Cortical GABAergic interneurons of GAD67-GFP mice 24 h after contralateral traumatic brain injury versus sham

A controlled cortical impact was delivered to one hemisphere of juvenile GAD67-GFP mice, and sham-operated littermates served as controls. After 24 h, GFP-labelled GABAergic interneurons were sorted from the uninjured opposite cortex, where this model shows hyperexcitability and weakened inhibition. Ubiquilin-1 stabilises GABA-A receptors and has been linked to seizure control.

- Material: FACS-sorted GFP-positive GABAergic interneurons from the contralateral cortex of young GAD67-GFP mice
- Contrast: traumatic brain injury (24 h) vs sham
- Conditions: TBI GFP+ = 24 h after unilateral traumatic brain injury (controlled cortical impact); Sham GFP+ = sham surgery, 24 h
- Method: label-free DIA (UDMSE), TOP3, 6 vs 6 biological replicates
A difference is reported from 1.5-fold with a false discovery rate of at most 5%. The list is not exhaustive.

Of 2905 proteins tested, none was higher and 2 lower in “TBI GFP+” than in “Sham GFP+”.

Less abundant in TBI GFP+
- H2bc4 [Q6ZWY9]	1.5x, 6/6 agree, q=0.04

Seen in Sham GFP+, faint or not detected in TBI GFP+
- Ubqln1 [Q8R317]	6/6 replicates

Ubiquilin-1 was found in interneurons from sham mice but was not detected in interneurons after injury. Histone H2B type 1-C/E/G was lower after injury; H2B variants share most of their peptides, so such a shift may partly reflect peptide assignment rather than biology.